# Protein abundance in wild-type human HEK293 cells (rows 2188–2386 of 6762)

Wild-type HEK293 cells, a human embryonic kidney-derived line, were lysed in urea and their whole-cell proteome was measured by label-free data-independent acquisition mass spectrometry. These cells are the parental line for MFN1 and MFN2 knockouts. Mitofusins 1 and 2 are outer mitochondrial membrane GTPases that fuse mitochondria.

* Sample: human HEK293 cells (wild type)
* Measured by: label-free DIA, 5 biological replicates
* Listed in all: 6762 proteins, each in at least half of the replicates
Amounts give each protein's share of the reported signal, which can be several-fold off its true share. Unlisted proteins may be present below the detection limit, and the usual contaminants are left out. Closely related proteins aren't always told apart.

| rank | gene | name | share (ppm) |
| --- | --- | --- | --- |
| 2188 | EPHA2 | Ephrin type-A receptor 2 | 73 |
| 2189 | MCRIP1 | Mapk-regulated corepressor-interacting protein 1 | 72 |
| 2190 | CUL4B | Cullin-4B | 72 |
| 2191 | DSG2 | Desmoglein-2 | 72 |
| 2192 | TEX10 | Testis-expressed protein 10 | 72 |
| 2193 | AQR | RNA helicase aquarius | 72 |
| 2194 | OPA1 | Dynamin-like GTPase OPA1, mitochondrial | 72 |
| 2195 | NDUFB9 | NADH dehydrogenase [ubiquinone] 1 beta subcomplex subunit 9 | 72 |
| 2196 | PPAN | Suppressor of SWI4 1 homolog | 72 |
| 2197 | NDUFB2 | NADH dehydrogenase [ubiquinone] 1 beta subcomplex subunit 2, mitochondrial | 72 |
| 2198 | NRF1 | Nuclear respiratory factor 1 | 72 |
| 2199 | TRMT1 | tRNA (guanine(26)-N(2))-dimethyltransferase | 72 |
| 2200 | TMED7 | Transmembrane emp24 domain-containing protein 7 | 72 |
| 2201 | NFIA | Nuclear factor 1 A-type | 72 |
| 2202 | GPKOW | G-patch domain and KOW motifs-containing protein | 71 |
| 2203 | DNAJC9 | DnaJ homolog subfamily C member 9 | 71 |
| 2204 | ANLN | Anillin | 71 |
| 2205 | PTDSS2 | Phosphatidylserine synthase 2 | 71 |
| 2206 | GOLM1 | Golgi membrane protein 1 | 71 |
| 2207 | ESYT2 | Extended synaptotagmin-2 | 71 |
| 2208 | CYRIB | CYFIP-related Rac1 interactor B | 71 |
| 2209 | ARHGEF7 | Rho guanine nucleotide exchange factor 7 | 71 |
| 2210 | NAA25 | N-alpha-acetyltransferase 25, NatB auxiliary subunit | 71 |
| 2211 | TBCC | Tubulin-specific chaperone C | 71 |
| 2212 | MYO1B | Unconventional myosin-Ib | 71 |
| 2213 | POLR1A | DNA-directed RNA polymerase I subunit RPA1 | 71 |
| 2214 | GTF3C2 | General transcription factor 3C polypeptide 2 | 71 |
| 2215 | CBS | Cystathionine beta-synthase | 71 |
| 2216 | HLA-B | HLA class I histocompatibility antigen, B alpha chain | 71 |
| 2217 | TOE1 | Target of EGR1 protein 1 | 71 |
| 2218 | NXT1 | NTF2-related export protein 1 | 71 |
| 2219 | TIMM10 | Mitochondrial import inner membrane translocase subunit Tim10 | 71 |
| 2220 | XPNPEP1 | Xaa-Pro aminopeptidase 1 | 71 |
| 2221 | MBLAC2 | Acyl-coenzyme A thioesterase MBLAC2 | 71 |
| 2222 | NTPCR | Cancer-related nucleoside-triphosphatase | 70 |
| 2223 | DHX36 | ATP-dependent DNA/RNA helicase DHX36 | 70 |
| 2224 | FLOT2 | Flotillin-2 | 70 |
| 2225 | PUM1 | Pumilio homolog 1 | 70 |
| 2226 | SCAF11 | Protein SCAF11 | 70 |
| 2227 | ATP5MK | ATP synthase F(0) complex subunit k, mitochondrial | 70 |
| 2228 | PUS1 | Pseudouridylate synthase 1 homolog | 70 |
| 2229 | CRTAP | Cartilage-associated protein | 70 |
| 2230 | EEA1 | Early endosome antigen 1 | 70 |
| 2231 | MTARC2 | Mitochondrial amidoxime reducing component 2 | 70 |
| 2232 | GIPC1 | PDZ domain-containing protein GIPC1 | 70 |
| 2233 | HAX1 | HCLS1-associated protein X-1 | 70 |
| 2234 | NRM | Nurim | 70 |
| 2235 | ARL1 | ADP-ribosylation factor-like protein 1 | 70 |
| 2236 | UTP3 | Something about silencing protein 10 | 70 |
| 2237 | GTF2F1 | General transcription factor IIF subunit 1 | 70 |
| 2238 | PLRG1 | Pleiotropic regulator 1 | 70 |
| 2239 | MRPL9 | Large ribosomal subunit protein bL9m | 70 |
| 2240 | GMFB | Glia maturation factor beta | 70 |
| 2241 | SCRN1 | Secernin-1 | 70 |
| 2242 | ARF4 | ADP-ribosylation factor 4 | 70 |
| 2243 | XPOT | Exportin-T | 70 |
| 2244 | MBD3 | Methyl-CpG-binding domain protein 3 | 70 |
| 2245 | CASK | Peripheral plasma membrane protein CASK | 70 |
| 2246 | PRPS2 | Ribose-phosphate pyrophosphokinase 2 | 70 |
| 2247 | GTF3C4 | General transcription factor 3C polypeptide 4 | 70 |
| 2248 | NIT2 | Omega-amidase NIT2 | 70 |
| 2249 | SLC7A5 | Large neutral amino acids transporter small subunit 1 | 69 |
| 2250 | MRPS30 | Large ribosomal subunit protein mL65 | 69 |
| 2251 | P4HA1 | Prolyl 4-hydroxylase subunit alpha-1 | 69 |
| 2252 | GABPA | GA-binding protein alpha chain | 69 |
| 2253 | ABI1 | Abl interactor 1 | 69 |
| 2254 | NDUFB3 | NADH dehydrogenase [ubiquinone] 1 beta subcomplex subunit 3 | 69 |
| 2255 | RBX1 | E3 ubiquitin-protein ligase RBX1 | 69 |
| 2256 | MRPL27 | Large ribosomal subunit protein bL27m | 69 |
| 2257 | TBC1D9B | TBC1 domain family member 9B | 69 |
| 2258 | CLP1 | Polyribonucleotide 5'-hydroxyl-kinase Clp1 | 69 |
| 2259 | RBM26 | RNA-binding protein 26 | 69 |
| 2260 | UBR4 | E3 ubiquitin-protein ligase UBR4 | 69 |
| 2261 | GALNT2 | Polypeptide N-acetylgalactosaminyltransferase 2 | 69 |
| 2262 | RPP25L | Ribonuclease P protein subunit p25-like protein | 69 |
| 2263 | BUD23 | 18S rRNA (guanine-N(7))-methyltransferase | 69 |
| 2264 | PDLIM5 | PDZ and LIM domain protein 5 | 69 |
| 2265 | SCCPDH | Saccharopine dehydrogenase-like oxidoreductase | 69 |
| 2266 | CUSTOS | Protein CUSTOS | 69 |
| 2267 | NPTN | Neuroplastin | 69 |
| 2268 | TMEM43 | Transmembrane protein 43 | 69 |
| 2269 | CNBP | CCHC-type zinc finger nucleic acid binding protein | 69 |
| 2270 | NELFA | Negative elongation factor A | 69 |
| 2271 | WDR33 | pre-mRNA 3' end processing protein WDR33 | 69 |
| 2272 | CBR3 | Carbonyl reductase [NADPH] 3 | 69 |
| 2273 | SS18 | Protein SSXT | 68 |
| 2274 | SMAD2 | Mothers against decapentaplegic homolog 2 | 68 |
| 2275 | ILKAP | Integrin-linked kinase-associated serine/threonine phosphatase 2C | 68 |
| 2276 | SUMF2 | Inactive C-alpha-formylglycine-generating enzyme 2 | 68 |
| 2277 | RNASEH2B | Ribonuclease H2 subunit B | 68 |
| 2278 | SPRYD4 | SPRY domain-containing protein 4 | 68 |
| 2279 | ALG10/ALG10B | Dol-P-Glc:Glc(2)Man(9)GlcNAc(2)-PP-Dol alpha-1,2-glucosyltransferase | 68 |
| 2280 | OCLN | Occludin | 68 |
| 2281 | AKT1S1 | Proline-rich AKT1 substrate 1 | 68 |
| 2282 | SYMPK | Symplekin | 68 |
| 2283 | POLR2C | DNA-directed RNA polymerase II subunit RPB3 | 68 |
| 2284 | HMOX2 | Heme oxygenase 2 | 68 |
| 2285 | UNC45A | Protein unc-45 homolog A | 68 |
| 2286 | PCK2 | Phosphoenolpyruvate carboxykinase [GTP], mitochondrial | 68 |
| 2287 | CST3 | Cystatin-C | 68 |
| 2288 | MACF1 | Microtubule-actin cross-linking factor 1, isoforms 1/2/3/4/5 | 68 |
| 2289 | GLG1 | Golgi apparatus protein 1 | 68 |
| 2290 | CDK5RAP3 | CDK5 regulatory subunit-associated protein 3 | 68 |
| 2291 | NHLRC2 | NHL repeat-containing protein 2 | 68 |
| 2292 | SLC25A24 | Mitochondrial adenyl nucleotide antiporter SLC25A24 | 68 |
| 2293 | CTDSPL2 | CTD small phosphatase-like protein 2 | 68 |
| 2294 | BAZ1B | Tyrosine-protein kinase BAZ1B | 68 |
| 2295 | QTRT2 | Queuine tRNA-ribosyltransferase accessory subunit 2 | 67 |
| 2296 | TPD52 | Tumor protein D52 | 67 |
| 2297 | SDF4 | 45 kDa calcium-binding protein | 67 |
| 2298 | ZPR1 | Zinc finger protein ZPR1 | 67 |
| 2299 | RING1 | E3 ubiquitin-protein ligase RING1 | 67 |
| 2300 | RPRD1A | Regulation of nuclear pre-mRNA domain-containing protein 1A | 67 |
| 2301 | PHC2 | Polyhomeotic-like protein 2 | 67 |
| 2302 | SDF2 | Stromal cell-derived factor 2 | 67 |
| 2303 | MEA1 | Male-enhanced antigen 1 | 67 |
| 2304 | MRPL10 | Large ribosomal subunit protein uL10m | 67 |
| 2305 | MED14 | Mediator of RNA polymerase II transcription subunit 14 | 67 |
| 2306 | UBA6 | Ubiquitin-like modifier-activating enzyme 6 | 67 |
| 2307 | SRP54 | Signal recognition particle subunit SRP54 | 67 |
| 2308 | NDC1 | Nucleoporin NDC1 | 67 |
| 2309 | KIF13B | Kinesin-like protein KIF13B | 67 |
| 2310 | THOC7 | THO complex subunit 7 | 67 |
| 2311 | PRC1 | Protein regulator of cytokinesis 1 | 67 |
| 2312 | IRF2BP1 | Interferon regulatory factor 2-binding protein 1 | 67 |
| 2313 | CCDC25 | Coiled-coil domain-containing protein 25 | 67 |
| 2314 | DIDO1 | Death-inducer obliterator 1 | 67 |
| 2315 | SEC11A | Signal peptidase complex catalytic subunit SEC11A | 67 |
| 2316 | IPO8 | Importin-8 | 67 |
| 2317 | MPP1 | 55 kDa erythrocyte membrane protein | 67 |
| 2318 | PRP4K | Serine/threonine-protein kinase PRP4 homolog | 67 |
| 2319 | NPC2 | NPC intracellular cholesterol transporter 2 | 66 |
| 2320 | NCAPG | Condensin complex subunit 3 | 66 |
| 2321 | HACL1 | 2-hydroxyacyl-CoA lyase 1 | 66 |
| 2322 | NGDN | Neuroguidin | 66 |
| 2323 | FKBP5 | Peptidyl-prolyl cis-trans isomerase FKBP5 | 66 |
| 2324 | BAZ1A | Bromodomain adjacent to zinc finger domain protein 1A | 66 |
| 2325 | ASH2L | Set1/Ash2 histone methyltransferase complex subunit ASH2 | 66 |
| 2326 | FAR1 | Fatty acyl-CoA reductase 1 | 66 |
| 2327 | HK2 | Hexokinase-2 | 66 |
| 2328 | PLAA | Phospholipase A-2-activating protein | 66 |
| 2329 | ABCB7 | Iron-sulfur clusters transporter ABCB7, mitochondrial | 66 |
| 2330 | MRPL48 | Large ribosomal subunit protein mL48 | 66 |
| 2331 | MYO6 | Unconventional myosin-VI | 66 |
| 2332 | UQCC2 | Ubiquinol-cytochrome c reductase complex assembly factor 2 | 66 |
| 2333 | TMA7 | Translation machinery-associated protein 7 | 66 |
| 2334 | GNL3L | Guanine nucleotide-binding protein-like 3-like protein | 66 |
| 2335 | TSNAX | Translin-associated protein X | 66 |
| 2336 | YRDC | Threonylcarbamoyl-AMP synthase | 66 |
| 2337 | GRN | Progranulin | 66 |
| 2338 | MCU | Calcium uniporter protein, mitochondrial | 66 |
| 2339 | PLIN3 | Perilipin-3 | 66 |
| 2340 | ZFPL1 | Zinc finger protein-like 1 | 66 |
| 2341 | LYRM7 | Complex III assembly factor LYRM7 | 66 |
| 2342 | WDR75 | WD repeat-containing protein 75 | 66 |
| 2343 | PPP1R12A | Protein phosphatase 1 regulatory subunit 12A | 66 |
| 2344 | IQGAP2 | Ras GTPase-activating-like protein IQGAP2 | 65 |
| 2345 | AAMP | Angio-associated migratory cell protein | 65 |
| 2346 | LARP7 | La-related protein 7 | 65 |
| 2347 | RNF40 | E3 ubiquitin-protein ligase BRE1B | 65 |
| 2348 | DHX37 | Probable ATP-dependent RNA helicase DHX37 | 65 |
| 2349 | EML4 | Echinoderm microtubule-associated protein-like 4 | 65 |
| 2350 | AFDN | Afadin | 65 |
| 2351 | S100A10 | Protein S100-A10 | 65 |
| 2352 | CENPF | Centromere protein F | 65 |
| 2353 | CTNNB1 | Catenin beta-1 | 65 |
| 2354 | OTUD3 | OTU domain-containing protein 3 | 65 |
| 2355 | CHMP2B | Charged multivesicular body protein 2b | 65 |
| 2356 | CFAP298 | Cilia- and flagella-associated protein 298 | 65 |
| 2357 | ELMOD2 | ELMO domain-containing protein 2 | 65 |
| 2358 | SHMT1 | Serine hydroxymethyltransferase, cytosolic | 65 |
| 2359 | PAM16 | Mitochondrial import inner membrane translocase subunit TIM16 | 65 |
| 2360 | MRPL44 | Large ribosomal subunit protein mL44 | 65 |
| 2361 | UBE2O | (E3-independent) E2 ubiquitin-conjugating enzyme | 65 |
| 2362 | TFCP2 | Alpha-globin transcription factor CP2 | 65 |
| 2363 | ABCB10 | ATP-binding cassette sub-family B member 10, mitochondrial | 65 |
| 2364 | ARRB2 | Beta-arrestin-2 | 65 |
| 2365 | NUFIP2 | FMR1-interacting protein NUFIP2 | 65 |
| 2366 | PTGR3 | Prostaglandin reductase 3 | 65 |
| 2367 | MRPL14 | Large ribosomal subunit protein uL14m | 65 |
| 2368 | GMPPB | Mannose-1-phosphate guanylyltransferase catalytic subunit beta | 65 |
| 2369 | KLC1 | Kinesin light chain 1 | 65 |
| 2370 | PDXP | Chronophin | 64 |
| 2371 | AASS | Alpha-aminoadipic semialdehyde synthase, mitochondrial | 64 |
| 2372 | GNPAT | Dihydroxyacetone phosphate acyltransferase | 64 |
| 2373 | CNPY3 | Protein canopy homolog 3 | 64 |
| 2374 | INTS1 | Integrator complex subunit 1 | 64 |
| 2375 | REEP5 | Receptor expression-enhancing protein 5 | 64 |
| 2376 | ZC3HAV1 | Zinc finger CCCH-type antiviral protein 1 | 64 |
| 2377 | TMF1 | TATA element modulatory factor | 64 |
| 2378 | LYPLAL1 | Lysophospholipase-like protein 1 | 64 |
| 2379 | SUN1 | SUN domain-containing protein 1 | 64 |
| 2380 | BCAT1 | Branched-chain-amino-acid aminotransferase, cytosolic | 64 |
| 2381 | RPUSD3 | Mitochondrial mRNA pseudouridine synthase RPUSD3 | 64 |
| 2382 | SYNGR1 | Synaptogyrin-1 | 64 |
| 2383 | WDR44 | WD repeat-containing protein 44 | 64 |
| 2384 | UBXN7 | UBX domain-containing protein 7 | 64 |
| 2385 | CSNK1E | Casein kinase I isoform epsilon | 64 |
| 2386 | SMCHD1 | Structural maintenance of chromosomes flexible hinge domain-containing protein 1 | 64 |